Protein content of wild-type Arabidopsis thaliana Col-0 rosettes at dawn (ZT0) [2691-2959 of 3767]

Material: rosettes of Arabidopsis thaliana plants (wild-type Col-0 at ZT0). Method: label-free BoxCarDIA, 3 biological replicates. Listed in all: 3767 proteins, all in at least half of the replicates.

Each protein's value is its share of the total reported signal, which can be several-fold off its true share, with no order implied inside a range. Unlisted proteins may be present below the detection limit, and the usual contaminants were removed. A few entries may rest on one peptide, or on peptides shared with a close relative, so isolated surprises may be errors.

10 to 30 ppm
* ABC transporter B family member 25, mitochondrial (ABCB25)
* ABC transporter D family member 2, chloroplastic (ABCC2)
* ABC transporter F family member 3 (ABCF3)
* Calcium-transporting ATPase 8, plasma membrane-type (ACA8)
* Acetyl-CoA carboxylase 1 (ACC1)
* Acyl-coenzyme A oxidase 4, peroxisomal (ACX4)
* Protein argonaute 1 (AGO1)
* THO complex subunit 4B (ALY2)
* Adenylyl-sulfate kinase 1, chloroplastic (APK1)
* Acireductone dioxygenase 4 (ARD4)
* Alpha-L-arabinofuranosidase 1 (ASD1)
* Amidophosphoribosyltransferase 2, chloroplastic (ASE2)
* Asparagine synthetase [glutamine-hydrolyzing] 3 (ASN3)
* Ubiquitin-like modifier-activating enzyme 5 (At1g05350)
* SIT4 phosphatase-associated family protein (At1g07990)
* DNAJ heat shock N-terminal domain-containing protein (AT1G21080)
* Class-II DAHP synthetase family protein (At1g22410)
* Pentatricopeptide repeat-containing protein At1g26460, mitochondrial (At1g26460)
* Probable eukaryotic translation initiation factor 5-1 (At1g36730)
* Probable histone H2A variant 3 (At1g52740/At2g38810/H2AV/…)
* kinase-like protein (AT1G66940)
* NADH-ubiquinone oxidoreductase (AT1G67350)
* transducin family protein / WD-40 repeat family protein (At1g71840)
* transmembrane protein (AT2G04360)
* SNARE-like superfamily protein (At2g20930)
* violaxanthin de-epoxidase-like protein (At2g21860)
* S-adenosyl-L-methionine-dependent methyltransferases superfamily protein (At2g22400)
* PITH domain protein (DUF1000) (AT2G25950)
* KH domain-containing protein (At2g25970)
* zinc finger%2C C3HC4 type family protein (At2g28430)
* Tropinone reductase homolog At2g29340 (At2g29340)
* ureidoglycolate hydrolase (AT2G35830)
* Expressed protein (At2g36145)
* Uncharacterized methyltransferase At2g41040, chloroplastic (At2g41040)
* Probable pre-mRNA-splicing factor ATP-dependent RNA helicase DEAH3 (At2g47250)
* Small nuclear ribonucleoprotein family protein (AT2G47640)
* PITH domain-containing protein At3g04780 (At3g04780)
* GDSL esterase/lipase At3g05180 (At3g05180)
* transmembrane/coiled-coil protein (Protein of unknown function DUF106%2C transmembrane) (At3g12030)
* Malate dehydrogenase 2, mitochondrial (At3g15020)
* fiber (DUF1218) (AT3G15480.1)
* B-cell receptor-associated-like protein (At3g17780)
* Enoyl-[acyl-carrier-protein] reductase, mitochondrial (At3g45770)
* Nicastrin (At3g52640/At3g52650)
* Nucleic acid-binding%2C OB-fold-like protein (At3g59980)
* metal ion-binding protein (AT3G62010)
* NADH dehydrogenase [ubiquinone] iron-sulfur protein 5-B (At3g62790)
* Thylakoid lumenal 19 kDa protein, chloroplastic (At3g63540)
* chorismate synthase (AT4G01290)
* malonyl-CoA decarboxylase family protein (AT4G04320)
* NAD(P)-binding Rossmann-fold superfamily protein (At4g09750)
* homer protein (At4g24090)
* Phosphorylase superfamily protein (AT4G24350)
* antitermination NusB domain-containing protein (At4g26370)
* Protein translation factor SUI1 homolog 1 (At4g27130)
* vacuole protein (AT4G33625)
* SWIB/MDM2 domain superfamily protein (At4g34290)
* Heparanase-like protein 1 (At5g07830)
* B-cell receptor-associated-like protein (At5g17190)
* Uncharacterized GPI-anchored protein At5g19240 (At5g19240)
* (thale cress) hypothetical protein (AT5G24165)
* Mevalonate kinase (At5g27450)
* Probable histone H2A.5 (At5g27670)
* NagB/RpiA/CoA transferase-like superfamily protein (At5g38640)
* Probable receptor-like protein kinase At5g38990 (At5g38990)
* HAD-superfamily hydrolase%2C subfamily IG%2C 5'-nucleotidase (At5g48960)
* transmembrane protein C9orf5 protein (At5g55960)
* Glucan endo-1,3-beta-glucosidase 6 (At5g58090)
* transmembrane protein (At5g65250)
* HXXXD-type acyl-transferase family protein (At5g67150)
* Autophagy protein 5 (ATG5)
* NADPH--cytochrome P450 reductase 2 (ATR2)
* Serine/threonine-protein kinase BSK2 (BSK2)
* Adenine nucleotide transporter BT1, chloroplastic/mitochondrial (BT1)
* CBS domain-containing protein CBSCBSPB3 (CBSCBSPB3)
* Cytochrome c-type biogenesis ccda-like chloroplastic protein (CCDA)
* Cytidine deaminase 1 (CDA1)
* Protein CONSERVED ONLY IN THE GREEN LINEAGE 160, chloroplastic (CGL160)
* Protein CONSERVED IN THE GREEN LINEAGE AND DIATOMS 27, chloroplastic (CGLD27)
* Alkaline/neutral invertase CINV1 (CINV1)
* 110 kDa U5 small nuclear ribonucleoprotein component CLO (CLO/GFL)
* Cysteine-rich repeat secretory protein 38 (CRRSP38)
* Probable carboxylesterase 7 (CXE7)
* Bifunctional L-3-cyanoalanine synthase/cysteine synthase D2 (CYSD2)
* DJ-1 protein homolog E (DJ1E)
* Eukaryotic translation initiation factor 2 subunit beta (EIF2B)
* Cytosolic enolase 3 (ENO3)
* Early nodulin-like protein 17 (ENODL17)
* DnaJ protein ERDJ2A (ERDJ2A)
* Naringenin,2-oxoglutarate 3-dioxygenase (F3H)
* sn-2 acyl-lipid omega-3 desaturase (ferredoxin), chloroplastic (FAD7)
* Receptor-like protein kinase FERONIA (FER)
* Leucine-rich repeat protein FLOR 1 (FLR1)
* Bifunctional protein FolD 4, chloroplastic (FOLD4)
* ATP-dependent zinc metalloprotease FTSH 9, chloroplastic (FTSH9)
* Gibberellin-regulated protein 4 (GASA4)
* L-galactono-1,4-lactone dehydrogenase, mitochondrial (GLDH)
* GCN5-related N-acetyltransferase 7, chloroplastic (GNAT7)
* Glutathione S-transferase F12 (GSTF12)
* Zinc finger BED domain-containing protein DAYSLEEPER (HAT)
* Glutamyl-tRNA reductase 1, chloroplastic (HEMA1)
* Homogentisate 1,2-dioxygenase (HGO)
* Protein HLB1 (HLB1)
* Heat shock 70 kDa protein 16 (HSP70-16)
* Heat shock protein 90-2 (HSP90-2)
* Importin subunit alpha-4 (IMPA4)
* Chromatin-remodeling ATPase INO80 (INO80)
* Protein IQ-DOMAIN 2 (IQD2)
* Probable beta-1,4-xylosyltransferase IRX10 (IRX10/IRX10L)
* La protein 1 (LA1)
* Leucine aminopeptidase (LKHA4)
* Phosphoglucan phosphatase LSF2, chloroplastic (LSF2)
* Thiol-disulfide oxidoreductase LTO1 (LTO1)
* 65-kDa microtubule-associated protein 1 (MAP65-1)
* Protein MULTIPLE CHLOROPLAST DIVISION SITE 1 (MCD1)
* Protein MODIFIER OF SNC1 11 (MOS11)
* Chlorophyll(ide) b reductase NOL, chloroplastic (NOL)
* Probable nucleolar protein 5-1 (NOP5-1)
* DNA-directed RNA polymerases II, IV and V subunit 8B (NRPB8B)
* Nuclear pore complex protein NUP93A (NUP93A/NUP93B)
* GTP-binding protein OBGC, chloroplastic (OBGL)
* Outer envelope pore protein 37, chloroplastic (OEP37)
* Oligopeptide transporter 3 (OPT3)
* Pheophorbide a oxygenase, chloroplastic (PAO)
* Protein S-acyltransferase 24 (PAT24)
* Protein PLANT CADMIUM RESISTANCE 1 (PCR1)
* Pyruvate dehydrogenase E1 component subunit beta-2, chloroplastic (PDH-E1 BETA/E1-BETA-2)
* Sister chromatid cohesion protein PDS5 homolog A (PDS5A)
* Peroxidase 15 (PER15)
* Peroxidase 21 (PER21)
* Peroxidase 70 (PER70)
* Phosphoglycolate phosphatase 2 (PGLP2)
* PsbP domain-containing protein 2, chloroplastic (PPD2)
* Pyruvate, phosphate dikinase 1, chloroplastic (PPDK)
* Protein pleiotropic regulatory locus 1 (PRL1)
* Protein arginine N-methyltransferase 1.1 (PRMT11)
* Photosystem II reaction center PSB28 protein, chloroplastic (PSB28)
* Protein PLASTID TRANSCRIPTIONALLY ACTIVE 14 (PTAC14)
* Pullulanase 1, chloroplastic (PU1)
* Vesicle-associated protein 2-1 (PVA21)
* Vesicle-associated protein 4-1 (PVA41)
* Peroxisomal nicotinamide adenine dinucleotide carrier (PXN)
* Beta-ureidopropionase (PYD3)
* Chaperonin-like RBCX protein 1, chloroplastic (RBCX1)
* RING-box protein 1a (RBX1A)
* DEAD-box ATP-dependent RNA helicase 11 (RH11)
* DEAD-box ATP-dependent RNA helicase 52 (RH52)
* Large ribosomal subunit protein uL2x (RPL8C)
* 26S proteasome non-ATPase regulatory subunit 13 homolog B (RPN9B)
* Large ribosomal subunit protein P2w (RPP2D)
* S-adenosylmethionine synthase 2 (SAM2)
* 1,4-alpha-glucan-branching enzyme 2-1, chloroplastic/amyloplastic (SBE2.1)
* Subtilisin-like protease SBT1.6 (SBT1.6)
* Protein transport protein SEC23 D (SEC23D)
* Exocyst complex component SEC8 (SEC8)
* GCN5-related N-acetyltransferase 1, chloroplastic (SNAT2)
* Signal recognition particle 19 kDa protein (SRP19)
* 3-isopropylmalate dehydratase small subunit 3 (SSU3)
* Sugar transport protein 1 (STP1)
* Dolichyl-diphosphooligosaccharide--protein glycosyltransferase subunit STT3A (STT3A)
* Syntaxin-132 (SYP132)
* Protein TIC 56, chloroplastic (TIC56)
* TOM1-like protein 3 (TOL3)
* Mitochondrial import receptor subunit TOM20-2 (TOM20-2)
* Arogenate dehydrogenase 2, chloroplastic (TYRAAT2)
* UDP-glycosyltransferase 74D1 (UGT74D1)
* UDP-glycosyltransferase 75C1 (UGT75C1)
* E3 ubiquitin-protein ligase UPL1 (UPL1)
* Vesicle-associated membrane protein 711 (VAMP711)
* Wall-associated receptor kinase 1 (WAK1)
* Protein YIP4b (YIP4B)

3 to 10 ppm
* Acylamino-acid-releasing enzyme (AARE)
* ABC transporter G family member 22 (ABCG22)
* NADPH-dependent oxidoreductase 2-alkenal reductase (AER)
* AMP deaminase (AMPD)
* Actin-related protein 7 (ARP7)
* transcription regulator (AT1G02080)
* (thale cress) hypothetical protein (At1g21500)
* Probable protein phosphatase 2C 9 (At1g22280)
* Ubiquitin-fold modifier-conjugating enzyme 1 (At1g27530)
* Arginine--tRNA ligase, cytoplasmic (At1g66530)
* Nuclear transport factor 2 (NTF2) family protein with RNA binding (RRM-RBD-RNP motifs) domain-containing protein (AT1G69250)
* Uncharacterized protein At2g03420 (At2g03420)
* P-loop containing nucleoside triphosphate hydrolases superfamily protein (AT2G18770)
* homolog of Synechocystis YCF37 (AT2G23670.1)
* Lycopene beta/epsilon cyclase protein (At2g32640)
* appr-1-p processing enzyme family protein (At2g40600)
* Fes1A (At3g09350)
* Pectin lyase-like superfamily protein (At3g16850)
* winged-helix DNA-binding transcription factor family protein (AT3G18035.1)
* ATP synthase (AT3G46430.1)
* Transducin/WD40 repeat-like superfamily protein (AT3G50590.1)
* Late embryogenesis abundant (LEA) hydroxyproline-rich glycoprotein family (AT3G54200.1)
* biotin/lipoyl attachment domain-containing protein (AT3G56130)
* catalytics (AT4G03200)
* ARM repeat superfamily protein (At4g27640)
* HAD superfamily%2C subfamily IIIB acid phosphatase (AT4G29260.1)
* DNA topoisomerase%2C type IA%2C core (AT4G31210)
* Patched family protein (AT4G38350.1)
* cell wall integrity/stress response component-like protein (At4g39840)
* retinal-binding protein (AT5G01010)
* RAP release 2%2C galactose-binding-like domain protein%2C putative (DUF1997) (AT5G04440)
* Glyceraldehyde-3-phosphate dehydrogenase-like family protein (AT5G21060)
* Transducin/WD40 repeat-like superfamily protein (At5g24710)
* Ubiquitin-like superfamily protein (AT5G42220)
* Glycosyl hydrolase family 17 protein (At5g42720)
* Probable NAD(P)H dehydrogenase (quinone) FQR1-like 3 (At5g58800)
* Histone H2B.11 (At5g59910)
* splicing factor (At5g64270)
* GTPase ERA-like, chloroplastic (At5g66470)
* Beta-amylase 1, chloroplastic (BAM1)
* Beta-galactosidase 2 (BGAL2)
* Beta-galactosidase 3 (BGAL3)
* Beta-galactosidase 8 (BGAL8)
* MACPF domain-containing protein CAD1 (CAD1)
* Protein C2-DOMAIN ABA-RELATED 10 (CAR10)
* Receptor-like cytoplasmic kinase 1 (CARK1)
* Protein CHUP1, chloroplastic (CHUP1)
* Protein COLD-REGULATED 15A, chloroplastic (COR15A)
* Calcium-dependent protein kinase 11 (CPK11/CPK4)
* Dolichyl-diphosphooligosaccharide--protein glycosyltransferase subunit DAD1 (DAD1)
* BAHD acyltransferase DCR (DCR)
* Dormancy-associated protein homolog 1 (DRMH1)
* Ubiquitin domain-containing protein DSK2a (DSK2A)
* Enoyl-CoA delta isomerase 2, peroxisomal (ECI2)
* Eukaryotic translation initiation factor isoform 4E (EIF(ISO)4E)
* Protein FATTY ACID EXPORT 1, chloroplastic (FAX1)
* Fasciclin-like arabinogalactan protein 10 (FLA10)
* Fasciclin-like arabinogalactan protein 16 (FLA16)
* Flowering locus K homology domain (FLK)
* Histone H2B.6 (H2B)
* Protein HEAT INTOLERANT 4 (HIT4)
* Probable cadmium/zinc-transporting ATPase HMA1, chloroplastic (HMA1)
* Leucine-rich repeat extensin-like protein 4 (LRX4)
* Lycopene epsilon cyclase, chloroplastic (LUT2)
* Methyl-CpG-binding domain-containing protein 10 (MBD10)
* MICOS complex subunit MIC10 (MIC10)
* Protein MODIFIER OF SNC1 1 (MOS1)
* NAD(P)H-quinone oxidoreductase subunit 3, chloroplastic (ndhC)
* NifU-like protein 2, chloroplastic (NIFU2)
* Protein NRT1/ PTR FAMILY 2.10 (NPF2.10)
* DNA-directed RNA polymerases II and IV subunit 5A (NRPB5A)
* OVARIAN TUMOR DOMAIN-containing deubiquitinating enzyme 5 (OTU5)
* Proteasome subunit beta type-5-B (PBE2)
* Cysteine-rich and transmembrane domain-containing protein PCC1 (PCC1/CYSTM8)
* Pentatricopeptide repeat-containing protein At5g48910 (PCMP-H38)
* Defensin-like protein 2 (PDF2.2)
* Peroxisome biogenesis protein 7 (PEX7)
* Universal stress protein PHOS32 (PHOS32)
* Auxin efflux carrier component 3 (PIN3)
* Phosphatidyl-N-methylethanolamine N-methyltransferase (PLMT)
* PRA1 family protein B4 (PRA1B4)
* Plant UBX domain-containing protein 5 (PUX5)
* Ras-related protein RABD2b (RABD2B)
* DEAD-box ATP-dependent RNA helicase 12 (RH12)
* DEAD-box ATP-dependent RNA helicase 14 (RH14)
* Probable inactive receptor kinase At1g48480 (RKL1)
* Replication protein A 32 kDa subunit A (RPA2A)
* Large ribosomal subunit protein eL42z/eL42y (RPL36AA)
* Small ribosomal subunit protein eS17w (RPS17D)
* Root phototropism protein 2 (RPT2)
* Secretory carrier-associated membrane protein 4 (SCAMP4)
* Suppressor of mec-8 and unc-52 protein homolog 1 (SMU1)
* SUPPRESSOR-OF-WHITE-APRICOT/SURP RNA-binding domain containing protein 1 (SWAP1)
* Syntaxin-22 (SYP22)
* Sec-independent protein translocase protein TATA, chloroplastic (TATA)
* Probable low-specificity L-threonine aldolase 2 (THA2)
* UDP-glycosyltransferase 72B1 (UGT72B1)
* Vacuolar protein sorting-associated protein 20 homolog 1 (VPS20.1)